== Staphylococcus aureus aroC Chorismate synthase [Q2FYG9] ==

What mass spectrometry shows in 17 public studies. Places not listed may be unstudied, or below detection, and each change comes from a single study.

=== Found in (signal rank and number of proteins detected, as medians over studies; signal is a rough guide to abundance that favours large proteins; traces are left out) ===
• cultured cells [rank 580 of 1500 (15 studies, middle half 470 to 810)]

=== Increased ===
• growth on bovine serum vs growth on BHI [Staphylococcus aureus JE2 (MRSA) cultures grown on agar]: 3.4-fold (n=5)
• growth in milk vs growth on BHI [Staphylococcus aureus JE2 (MRSA) cultures grown on agar]: 2.3-fold (n=5)

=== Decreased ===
• monensin-resistant mutant 1 vs susceptible parent strain [Staphylococcus aureus USA300 JE2 strains grown in Mueller-Hinton broth]: 1.3-fold (n=2)
• monensin-resistant mutant 2 vs susceptible parent strain [Staphylococcus aureus USA300 JE2 strains grown in Mueller-Hinton broth]: 1.6-fold (n=2)
• monensin-resistant mutant 4 vs susceptible parent strain [Staphylococcus aureus USA300 JE2 strains grown in Mueller-Hinton broth]: 1.6-fold (n=2)
• 6 h vs 3 h of growth [secreted proteins from Staphylococcus aureus USA300 LAC cultures grown in TSB]: 2-fold (n=4)